**Paracoccidioides brasiliensis ATP-dependent 6-phosphofructokinase (PADG_00192) [C1G002]**

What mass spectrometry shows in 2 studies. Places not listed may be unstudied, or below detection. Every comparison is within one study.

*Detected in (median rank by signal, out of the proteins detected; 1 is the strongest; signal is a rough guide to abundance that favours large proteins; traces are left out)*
- yeast cells	no. 340 of 1200 (1 study)
- cultured cells	no. 500 of 1800 (1 study)

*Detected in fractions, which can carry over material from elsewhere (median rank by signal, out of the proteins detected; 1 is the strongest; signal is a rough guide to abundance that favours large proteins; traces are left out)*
- cultured cells, extracellular vesicles	no. 140 of 660 (1 study)